## fhuF – Ferric siderophore reductase in Escherichia coli

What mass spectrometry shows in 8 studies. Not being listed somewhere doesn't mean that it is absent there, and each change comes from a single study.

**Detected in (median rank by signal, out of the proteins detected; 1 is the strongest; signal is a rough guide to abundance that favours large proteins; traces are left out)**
• cultured cells  no. 1500 of 2400 (2 studies, 1500 to 1600)

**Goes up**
• fur ryhB double deletion vs wild type, aerobic growth — uropathogenic Escherichia coli CFT073 cells grown in MOPS glucose minimal medium — 8.1-fold (n=3)
• nitroxoline-resistant mutant M1 vs wild type — Escherichia coli ATCC 25922 grown to early stationary phase in Mueller-Hinton broth — 4-fold (n=4)
• 5x rnpA49 amplification vs rnpA49 parent, both at 30 C — Escherichia coli K-12 MG1655 cultures — 1.4-fold (n=2)
• 2,2'-dipyridyl (iron chelation) vs no chelator, in tusA deletion — Escherichia coli BW25113 cells grown anaerobically in LB with nitrate — quantified only in ΔtusA + dipyridyl (n=3)

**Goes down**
• editing-deficient IleRS vs wild-type IleRS, both with clpB deletion and valine added — Escherichia coli K-12 cells — quantified only in wt Val (n=4)
• valine added vs no addition, editing-deficient IleRS with clpB deletion — Escherichia coli K-12 cells — quantified only in ed dclpB blank (n=4)
• valine added vs no addition, editing-deficient IleRS — Escherichia coli K-12 cells — quantified only in ed blank (n=4)
• norvaline added vs no addition, editing-deficient IleRS — Escherichia coli K-12 cells — quantified only in ed blank (n=4)
• hfq deletion vs wild type — Escherichia coli K-12 MG1655 cells grown in Gutnick minimal medium and nitrogen-starved for 24 h — 2.3-fold (n=3)
• tsp deletion vs wild type — Escherichia coli K-12 MG1655 cells in late stationary phase LB culture — 1.7-fold (n=3)